Sirup Succinate dehydrogenase assembly factor 4, mitochondrial, Drosophila melanogaster

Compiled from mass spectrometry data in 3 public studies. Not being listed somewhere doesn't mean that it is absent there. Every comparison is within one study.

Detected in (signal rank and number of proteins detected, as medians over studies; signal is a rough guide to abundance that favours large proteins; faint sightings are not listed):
S2R+ cells: no. 2700 of 4200 (1 study)
testis: no. 3500 of 5700 (1 study)

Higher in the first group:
POLγ exonuclease-deficient mtDNA mutator vs tamas wild-type control, in fat body of third instar Drosophila melanogaster larvae: 4.2× (n=4)